## Il1b, Interleukin-1 beta in Mus musculus

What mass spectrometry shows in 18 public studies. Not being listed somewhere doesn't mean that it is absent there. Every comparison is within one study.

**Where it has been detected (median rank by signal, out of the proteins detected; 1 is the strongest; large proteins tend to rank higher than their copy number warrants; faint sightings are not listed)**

- spinal cord macrophages; no. 1700 of 8400 (1 study)
- bone marrow-derived dendritic cells; no. 1400 of 3200 (1 study)
- kidney abscess (Mus musculus with Staphylococcus aureus); no. 1200 of 2100 (1 study)
- lung neutrophils; no. 1800 of 4000 (2 studies, 1700 to 1900)

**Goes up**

- cytoplasmic fraction of bone marrow cells from INR leukemic mice co-cultured with bone marrow endothelial cells; Compound 27 Elovl1 inhibitor (5 days) vs vehicle: 13-fold (n=3)
- membrane fraction of bone marrow cells from INR leukemic mice co-cultured with bone marrow endothelial cells; Compound 27 Elovl1 inhibitor (7 days) vs vehicle: 2.2-fold (n=3)
- bone marrow-derived macrophages from mice; LPS (6 h) vs untreated, wild type: 59-fold (n=3)
- bone marrow-derived macrophages from mice; LPS (24 h) vs untreated, wild type: 22-fold (n=3)
- bone marrow-derived macrophages from mice; LPS (48 h) vs untreated, wild type: 19-fold (n=3)
- bone marrow-derived macrophages of C57BL/6 mice differentiated in culture with CSF1; LPS vs untreated: quantified only in LPS (n=3)
- neutrophil extracellular traps released by mouse bone marrow neutrophils; LPS vs unstimulated: 6.5-fold (n=3)
- decellularized extracellular matrix of colon from mice; DSS colitis day 10 vs healthy: 2.5-fold (n=5)
- immortalized adult-derived mouse microglial (IMG) cells; LPS (24 h) vs untreated, in wild type cells: quantified only in WT LPS (n=3)
- immortalized adult-derived mouse microglial (IMG) cells; LPS (24 h) vs untreated, in Kdm5b knockout cells: quantified only in KO LPS (n=3)
- immortalised bone marrow-derived macrophages (iBMDM) from mice, control sgRNA; LPS (6 h) vs untreated: quantified only in WT LPS 6 h (n=4)
- immortalised bone marrow-derived macrophages (iBMDM) from mice, control sgRNA; LPS (12 h) vs untreated: quantified only in WT LPS 12 h (n=4)
- immortalized bone-marrow-derived macrophages from mice; extracellular Kdo2-lipid A (1 ng/mL, 24 h) vs untreated: 13-fold (n=3)
- immortalized bone-marrow-derived macrophages from mice; Pam3CSK4 priming then transfected Kdo2-lipid A vs untreated: 8.5-fold (n=3)
- immortalized mouse macrophages (wild type); LPS (6 h) vs untreated: quantified only in WT LPS 6 h (n=3)
- immortalized mouse macrophages (wild type); LPS (24 h) vs untreated: quantified only in WT LPS 24 h (n=3)
- immortalized mouse macrophages with CRISPR MARCKS knockout; LPS (6 h) vs untreated, in MARCKS knockout cells: quantified only in KO LPS 6 h (n=3)
- immortalized mouse macrophages with CRISPR MARCKS knockout; LPS (24 h) vs untreated, in MARCKS knockout cells: quantified only in KO LPS 24 h (n=3)
- MutuDC dendritic cell line from mouse; CpG vs mock: quantified only in CpG (n=3)
- mouse RAW264.7 macrophage cell line; IFN-γ and LPS (24 h) vs untreated: 17-fold (n=3, technical repeats)
- back skin of adult mice; imiquimod with vehicle gel vs vehicle gel only: quantified only in IMQ + vehicle (n=6)

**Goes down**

- bone marrow-derived macrophages of C57BL/6 mice differentiated in culture with CSF1; CpdA with LPS vs LPS alone: 3.8-fold (n=3)
- bone marrow-derived macrophages differentiated in vitro with M-CSF from C57BL/6J mice; LPS plus dexamethasone vs LPS alone (24 h): quantified only in LPS (n=4)
- immortalized bone-marrow-derived macrophages from mice; extracellular lipid IVa vs extracellular Kdo2-lipid A (1 ng/mL, 24 h): 17-fold (n=3)

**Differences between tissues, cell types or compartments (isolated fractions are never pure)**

- Mus musculus; abscess vs cortex, 4 days post infection: quantified only in Abscess 4 dpi (n=3)